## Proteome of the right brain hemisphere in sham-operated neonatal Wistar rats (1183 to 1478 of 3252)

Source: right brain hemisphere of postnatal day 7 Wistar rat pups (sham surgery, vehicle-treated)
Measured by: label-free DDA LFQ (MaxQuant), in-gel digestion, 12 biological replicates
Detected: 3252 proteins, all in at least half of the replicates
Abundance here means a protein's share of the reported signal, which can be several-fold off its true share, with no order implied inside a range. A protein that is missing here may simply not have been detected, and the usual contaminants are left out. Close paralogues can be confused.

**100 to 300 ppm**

| Gene or accession | Description |
| --- | --- |
| Apeh | Acylamino-acid-releasing enzyme |
| Atp1b3 | Sodium/potassium-transporting ATPase subunit beta-3 |
| Brsk1 | Serine/threonine-protein kinase BRSK1 |
| Cap2 | Adenylyl cyclase-associated protein 2 |
| Crk | Adapter molecule crk |
| Cst3 | Cystatin-C |
| Fxyd6 | FXYD domain-containing ion transport regulator 6 |
| Ggt7 | Glutathione hydrolase 7 |
| Gnaz | Guanine nucleotide-binding protein G(z) subunit alpha |
| Grm3 | Metabotropic glutamate receptor 3 |
| Hap1 | Huntingtin-associated protein 1 |
| Hnrnpf | Heterogeneous nuclear ribonucleoprotein F |
| Hpca | Neuron-specific calcium-binding protein hippocalcin |
| Mt-nd5 | NADH-ubiquinone oxidoreductase chain 5 |
| NP_001005889.2 | radixin |
| NP_001020573.1 | uridine 5-monophosphate synthase |
| NP_001020576.2 | ruvB-like 2 |
| NP_001093972.1 | 1,4-alpha-glucan-branching enzyme |
| NP_001099633.1 | small nuclear ribonucleoprotein Sm D1 |
| NP_001099959.1 | NADH dehydrogenase [ubiquinone] iron-sulfur protein 3, mitochondrial |
| NP_001100719.1 | catechol O-methyltransferase domain-containing protein 1 |
| NP_001120851.1 | apoptosis inhibitor 5 |
| NP_001258127.1 | ubiquitin conjugation factor E4 B |
| NP_072119.2 | cathepsin B preproprotein |
| NP_112513.1 | huntingtin-interacting protein 1-related protein isoform 2 |
| NP_114461.3 | NEDD8-activating enzyme E1 regulatory subunit |
| NP_598241.2 | T-cell immunomodulatory protein precursor |
| NP_620262.2 | acyl-coenzyme A thioesterase 2, mitochondrial |
| Ntm | Neurotrimin |
| Pak2 | Serine/threonine-protein kinase PAK 2 |
| Puf60 | Poly(U)-binding-splicing factor PUF60 |
| Rock2 | Rho-associated protein kinase 2 |
| Rpl18a | Large ribosomal subunit protein eL20 |
| Rpl22 | Large ribosomal subunit protein eL22 |
| Rpl23 | Large ribosomal subunit protein uL14 |
| Rpl23a | Large ribosomal subunit protein uL23 |
| Rpl24 | Large ribosomal subunit protein eL24 |
| Rpl9 | Large ribosomal subunit protein uL6 |
| Sarm1 | NAD(+) hydrolase SARM1 |
| Slc32a1 | Vesicular inhibitory amino acid transporter |
| Snx27 | Sorting nexin-27 |
| Sod2 | Superoxide dismutase [Mn], mitochondrial |
| Src | Proto-oncogene tyrosine-protein kinase Src |
| Unc13a | Protein unc-13 homolog A |
| Vps45 | Vacuolar protein sorting-associated protein 45 |
| XP_006230450.1 | SEC23-interacting protein isoform X3 |
| XP_006239307.1 | ER membrane protein complex subunit 1 isoform X1 |
| XP_006241034.1 | NADH dehydrogenase [ubiquinone] iron-sulfur protein 7, mitochondrial isoform X2 |
| XP_006242163.1 | ran GTPase-activating protein 1 isoform X2 |
| XP_006247535.1 | protein FAM171A2 isoform X2 |
| XP_006248299.1 | protein TFG isoform X3 |
| XP_006254778.1 | sorting nexin-2 isoform X1 |
| XP_008757623.1 | ubiquitin-protein ligase E3A isoform X3 |
| XP_017447111.1 | tumor protein D54 isoform X14 |
| XP_017455061.1 | annexin A7 isoform X2 |
| XP_038945663.1 | CAP-Gly domain-containing linker protein 1 isoform X9 |
| XP_038961203.1 | rab GTPase-activating protein 1 isoform X1 |
| XP_038964222.1 | protein piccolo isoform X4 |
| XP_038964685.1 | IQ motif and SEC7 domain-containing protein 1 isoform X10 |
| XP_038968541.1 | putative ATP-dependent RNA helicase DHX57 isoform X4 |

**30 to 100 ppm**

| Id | Protein name |
| --- | --- |
| Abhd12 | Lysophosphatidylserine lipase ABHD12 |
| Acadvl | Very long-chain specific acyl-CoA dehydrogenase, mitochondrial |
| Actn1 | Alpha-actinin-1 |
| Adk | Adenosine kinase |
| Aimp2 | Aminoacyl tRNA synthase complex-interacting multifunctional protein 2 |
| Ak3 | GTP:AMP phosphotransferase AK3, mitochondrial |
| Akt3 | RAC-gamma serine/threonine-protein kinase |
| Ank3 | Ankyrin-3 |
| Anp32b | Acidic leucine-rich nuclear phosphoprotein 32 family member B |
| Anxa3 | Annexin A3 |
| Apmap | Adipocyte plasma membrane-associated protein |
| Apoa1 | Apolipoprotein A-I |
| Apoa4 | Apolipoprotein A-IV |
| Aprt | Adenine phosphoribosyltransferase |
| Arf4 | ADP-ribosylation factor 4 |
| Arhgap44 | Rho GTPase-activating protein 44 |
| Arpc5 | Actin-related protein 2/3 complex subunit 5 |
| Arvcf | Splicing regulator ARVCF |
| Atp5f1d | ATP synthase F(1) complex subunit delta, mitochondrial |
| Atp5if1 | ATPase inhibitor, mitochondrial |
| Bzw2 | eIF5-mimic protein 1 |
| Casp3 | Caspase-3 |
| Cd47 | Leukocyte surface antigen CD47 |
| Clta | Clathrin light chain A |
| Cltb | Clathrin light chain B |
| Cnksr2 | Connector enhancer of kinase suppressor of ras 2 |
| Cnn3 | Calponin-3 |
| Csk | Tyrosine-protein kinase CSK |
| Csnk2b | Casein kinase II subunit beta |
| Dhx30 | ATP-dependent RNA helicase DHX30 |
| Dnajc5 | DnaJ homolog subfamily C member 5 |
| Dnm2 | Dynamin-2 |
| Dpp10 | Inactive dipeptidyl peptidase 10 |
| Dynll2 | Dynein light chain 2, cytoplasmic |
| Ech1 | Delta(3,5)-Delta(2,4)-dienoyl-CoA isomerase, mitochondrial |
| Eci2 | Enoyl-CoA delta isomerase 2 |
| Eif3j | Eukaryotic translation initiation factor 3 subunit J |
| Eif4a3 | Eukaryotic initiation factor 4A-III |
| Elob | Elongin-B |
| Eml2 | Echinoderm microtubule-associated protein-like 2 |
| Epn1 | Epsin-1 |
| Etfb | Electron transfer flavoprotein subunit beta |
| Exoc2 | Exocyst complex component 2 |
| Exoc5 | Exocyst complex component 5 |
| Flot1 | Flotillin-1 |
| Fxr1 | RNA-binding protein FXR1 |
| Gaa | Lysosomal alpha-glucosidase |
| Gabrg2 | Gamma-aminobutyric acid receptor subunit gamma-2 |
| Gad1 | Glutamate decarboxylase 1 |
| Gak | Cyclin-G-associated kinase |
| Gmpr | GMP reductase 1 |
| Gna13 | Guanine nucleotide-binding protein subunit alpha-13 |
| Gnai3 | Guanine nucleotide-binding protein G(i) subunit alpha-3 |
| Gnb5 | Guanine nucleotide-binding protein subunit beta-5 |
| Grb2 | Growth factor receptor-bound protein 2 |
| Gripap1 | GRIP1-associated protein 1 |
| Grm7 | Metabotropic glutamate receptor 7 |
| Gstm5 | Glutathione S-transferase Mu 5 |
| Gtpbp1 | GTP-binding protein 1 |
| H1-5 | Histone H1.5 |
| Hadh | Hydroxyacyl-coenzyme A dehydrogenase, mitochondrial |
| Hsdl1 | Inactive hydroxysteroid dehydrogenase-like protein 1 |
| Idi1 | Isopentenyl-diphosphate Delta-isomerase 1 |
| Impdh2 | Inosine-5'-monophosphate dehydrogenase 2 |
| Itih3 | Inter-alpha-trypsin inhibitor heavy chain H3 |
| Itpa | Inosine triphosphate pyrophosphatase |
| Kif5a | Kinesin heavy chain isoform 5A |
| Lrpap1 | Alpha-2-macroglobulin receptor-associated protein |
| Lrrc4b | Leucine-rich repeat-containing protein 4B |
| Lsamp | Limbic system-associated membrane protein |
| Map1lc3b | Microtubule-associated protein 1 light chain 3 beta |
| Mff | Mitochondrial fission factor |
| Mob4 | MOB-like protein phocein |
| Mpi | Mannose-6-phosphate isomerase |
| Mri1 | Methylthioribose-1-phosphate isomerase |
| Mvd | Diphosphomevalonate decarboxylase |
| Mybbp1a | Myb-binding protein 1A |
| Myg1 | MYG1 exonuclease |
| Myo1b | Unconventional myosin-Ib |
| Nampt | Nicotinamide phosphoribosyltransferase |
| Ncln | BOS complex subunit NCLN |
| Nell2 | Protein kinase C-binding protein NELL2 |
| NP_001003673.1 | mitochondrial-processing peptidase subunit alpha |
| NP_001004227.1 | RNA 3-terminal phosphate cyclase |
| NP_001008318.1 | endoplasmic reticulum resident protein 44 precursor |
| NP_001009422.1 | protein NipSnap homolog 3A |
| NP_001011927.1 | V-type proton ATPase subunit d 1 |
| NP_001019971.1 | thioredoxin-related transmembrane protein 1 precursor |
| NP_001029040.1 | surfeit locus protein 4 |
| NP_001029071.1 | spermine synthase |
| NP_001037707.1 | pyruvate dehydrogenase protein X component, mitochondrial |
| NP_001041512.1 | receptor expression-enhancing protein 2 |
| NP_001093999.1 | thioredoxin-related transmembrane protein 4 precursor |
| NP_001094176.1 | long-chain fatty acid transport protein 4 |
| NP_001094272.1 | amyloid-like protein 1 precursor |
| NP_001094301.1 | 26S proteasome non-ATPase regulatory subunit 8 |
| NP_001099458.2 | plexin-A2 |
| NP_001099706.1 | flavin reductase (NADPH) |
| NP_001099744.1 | retinaldehyde-binding protein 1 |
| NP_001100653.1 | 60 kDa SS-A/Ro ribonucleoprotein |
| NP_001100705.1 | splicing factor 3A subunit 1 |
| NP_001101086.1 | copine-5 |
| NP_001101131.1 | zinc finger C2HC domain-containing protein 1A |
| NP_001101654.2 | dedicator of cytokinesis protein 3 |
| NP_001101847.2 | phosphoenolpyruvate carboxykinase |
| NP_001101856.2 | exportin-7 |
| NP_001101932.2 | monofunctional C1-tetrahydrofolate synthase, mitochondrial |
| NP_001101941.1 | NEDD8-conjugating enzyme Ubc12 |
| NP_001102155.1 | serine/arginine-rich splicing factor 4 |
| NP_001102181.1 | sorting nexin-6 |
| NP_001102310.1 | signal recognition particle 68 kDa protein |
| NP_001102591.1 | signal transducing adapter molecule 1 |
| NP_001102913.1 | NADH dehydrogenase [ubiquinone] 1 beta subcomplex subunit 10 |
| NP_001121156.1 | cytochrome c oxidase subunit NDUFA4 |
| NP_001129187.1 | tripartite motif-containing protein 67 |
| NP_001129190.1 | phosphatidylinositol 3,4,5-trisphosphate-dependent Rac exchanger 1 protein |
| NP_001164067.1 | baculoviral IAP repeat-containing protein 6 |
| NP_001178789.1 | actin-related protein 3B |
| NP_001258234.1 | protein phosphatase 1 regulatory subunit 21 |
| NP_001258259.1 | thioredoxin domain-containing protein 5 precursor |
| NP_001258525.1 | MMS19 nucleotide excision repair protein homolog |
| NP_001316065.1 | ubiquitin-conjugating enzyme E2 L3 |
| NP_058960.2 | proteasome activator complex subunit 1 |
| NP_062019.2 | protein bassoon |
| NP_073188.2 | 60S ribosomal protein L28 |
| NP_445899.1 | histone deacetylase 2 |
| NP_446358.2 | glutathione reductase |
| NP_478117.2 | splicing factor 1 isoform 2 |
| NP_596879.1 | RNA-binding protein 14 |
| NP_671742.1 | protein phosphatase 1G |
| NP_853665.2 | phospholipid phosphatase-related protein type 3 |
| Nucb1 | Nucleobindin-1 |
| Nudt21 | Cleavage and polyadenylation specificity factor subunit 5 |
| Ogdhl | 2-oxoglutarate dehydrogenase-like, mitochondrial |
| Oxr1 | Oxidation resistance protein 1 |
| Palm | Paralemmin-1 |
| Pcmt1 | Protein-L-isoaspartate(D-aspartate) O-methyltransferase |
| Pde10a | cAMP and cAMP-inhibited cGMP 3',5'-cyclic phosphodiesterase 10A |
| Pde1b | Dual specificity calcium/calmodulin-dependent 3',5'-cyclic nucleotide phosphodiesterase 1B |
| Phyhip | Phytanoyl-CoA hydroxylase-interacting protein |
| Plcg1 | 1-phosphatidylinositol 4,5-bisphosphate phosphodiesterase gamma-1 |
| Ppp1cb | Serine/threonine-protein phosphatase PP1-beta catalytic subunit |
| Ppp2r5b | Serine/threonine-protein phosphatase 2A 56 kDa regulatory subunit beta isoform |
| Prdx3 | Thioredoxin-dependent peroxide reductase, mitochondrial |
| Prkra | Interferon-inducible double-stranded RNA-dependent protein kinase activator A |
| Psap | Prosaposin |
| Ptk2b | Protein-tyrosine kinase 2-beta |
| Rab18 | Ras-related protein Rab-18 |
| Rab35 | Ras-related protein Rab-35 |
| Rab5a | Ras-related protein Rab-5A |
| Rgs7 | Regulator of G-protein signaling 7 |
| Rpl27a | Large ribosomal subunit protein uL15 |
| Rpl30 | Large ribosomal subunit protein eL30 |
| Rpl32 | Large ribosomal subunit protein eL32 |
| Scfd1 | Sec1 family domain-containing protein 1 |
| Scp2 | Sterol carrier protein 2 |
| Sec22b | Vesicle-trafficking protein SEC22b |
| Slc17a7 | Vesicular glutamate transporter 1 |
| Slc2a3 | Solute carrier family 2, facilitated glucose transporter member 3 |
| Snx3 | Sorting nexin-3 |
| Sparcl1 | SPARC-like protein 1 |
| Srp54 | Signal recognition particle subunit SRP54 |
| Srr | Serine racemase |
| Srsf2 | Serine/arginine-rich splicing factor 2 |
| Stx7 | Syntaxin-7 |
| Tagln3 | Transgelin-3 |
| Tmed10 | Transmembrane emp24 domain-containing protein 10 |
| Tmem132a | Transmembrane protein 132A |
| Tmpo | Lamina-associated polypeptide 2, isoform beta |
| Tppp | Tubulin polymerization-promoting protein |
| Tprg1l | Tumor protein p63-regulated gene 1-like protein |
| Tra2b | Transformer-2 protein homolog beta |
| Trim46 | Tripartite motif-containing protein 46 |
| Tsg101 | Tumor susceptibility gene 101 protein |
| Ttyh1 | Protein tweety homolog 1 |
| Txn | Thioredoxin |
| Uba3 | NEDD8-activating enzyme E1 catalytic subunit |
| Usp10 | Ubiquitin carboxyl-terminal hydrolase 10 |
| Usp11 | Ubiquitin carboxyl-terminal hydrolase 11 |
| Vcpip1 | Deubiquitinating protein VCPIP1 |
| XP_006232816.1 | secretory carrier-associated membrane protein 3 isoform X2 |
| XP_006233600.1 | leucine-rich repeat-containing protein 40 isoform X1 |
| XP_006235190.1 | D-aminoacyl-tRNA deacylase 1 isoform X1 |
| XP_006237462.1 | chromodomain-helicase-DNA-binding protein 4 isoform X7 |
| XP_006238843.1 | CTP synthase 1 isoform X1 |
| XP_006241515.1 | serine hydroxymethyltransferase, mitochondrial isoform X1 |
| XP_006245437.1 | calcium-binding protein 39 isoform X1 |
| XP_006246581.1 | lethal(2) giant larvae protein homolog 1 isoform X1 |
| XP_006246892.1 | growth arrest-specific protein 7 isoform X5 |
| XP_006247402.1 | RUN domain-containing protein 3A isoform X7 |
| XP_006252938.1 | coatomer subunit epsilon isoform X1 |
| XP_006256144.1 | large proline-rich protein BAG6 isoform X1 |
| XP_008758327.2 | splicing factor 3B subunit 2 isoform X1 |
| XP_008758618.1 | PH and SEC7 domain-containing protein 1 isoform X1 |
| XP_008760018.1 | GTPase-activating protein and VPS9 domain-containing protein 1 isoform X6 |
| XP_017449793.1 | inositol-tetrakisphosphate 1-kinase isoform X1 |
| XP_017450009.1 | centrosomal protein of 170 kDa protein B isoform X2 |
| XP_017450904.1 | opioid-binding protein/cell adhesion molecule isoform X3 |
| XP_038934476.1 | ras-related protein Rab-5B isoform X1 |
| XP_038935163.1 | trafficking protein particle complex subunit 9 isoform X7 |
| XP_038935422.1 | kinesin light chain 2 isoform X1 |
| XP_038937814.1 | copine-4 isoform X2 |
| XP_038938568.1 | microtubule-associated protein 4 isoform X24 |
| XP_038941278.1 | TBC1 domain family member 24 isoform X2 |
| XP_038941449.1 | vacuolar protein sorting-associated protein 53 homolog isoform X1 |
| XP_038942075.1 | protein TANC2 isoform X1 |
| XP_038942849.1 | protein quaking isoform X3 |
| XP_038943188.1 | developmentally-regulated GTP-binding protein 2 isoform X1 |
| XP_038943360.1 | cytoplasmic phosphatidylinositol transfer protein 1 isoform X3 |
| XP_038943476.1 | tether containing UBX domain for GLUT4 isoform X2 |
| XP_038944049.1 | importin subunit alpha-5 isoform X1 |
| XP_038944599.1 | roundabout homolog 2 isoform X1 |
| XP_038945262.1 | protein furry homolog isoform X6 |
| XP_038945835.1 | EVI5-like protein isoform X1 |
| XP_038945989.1 | serrate RNA effector molecule homolog isoform X4 |
| XP_038947420.1 | transport and Golgi organization protein 1 homolog isoform X1 |
| XP_038947644.1 | ubiquitin-conjugating enzyme E2 K isoform X1 |
| XP_038947760.1 | WD repeat and FYVE domain-containing protein 3 isoform X5 |
| XP_038947810.1 | exocyst complex component 1 isoform X4 |
| XP_038949040.1 | heterogeneous nuclear ribonucleoprotein C isoform X1 |
| XP_038949151.1 | RNA transcription, translation and transport factor protein isoform X1 |
| XP_038949588.1 | protein transport protein Sec24C isoform X4 |
| XP_038950373.1 | nischarin isoform X3 |
| XP_038950482.1 | protein Hook homolog 3 isoform X1 |
| XP_038950805.1 | long-chain fatty acid transport protein 1 isoform X1 |
| XP_038951860.1 | protein transport protein Sec61 subunit alpha isoform X1 |
| XP_038955697.1 | WD repeat-containing protein 13 isoform X2 |
| XP_038958586.1 | ubiquitin-associated protein 2-like isoform X1 |
| XP_038960016.1 | Golgi reassembly-stacking protein 2 isoform X1 |
| XP_038960540.1 | eukaryotic translation initiation factor 2 subunit 2 isoform X1 |
| XP_038962417.1 | protein FAM98B |
| XP_038963606.1 | COP9 signalosome complex subunit 7a isoform X4 |
| XP_038964085.1 | exocyst complex component 6B isoform X1 |
| XP_038964501.1 | disintegrin and metalloproteinase domain-containing protein 22 isoform X13 |
| XP_038964953.1 | contactin-associated protein-like 2 isoform X1 |
| XP_038965541.1 | polyadenylate-binding protein 4 isoform X4 |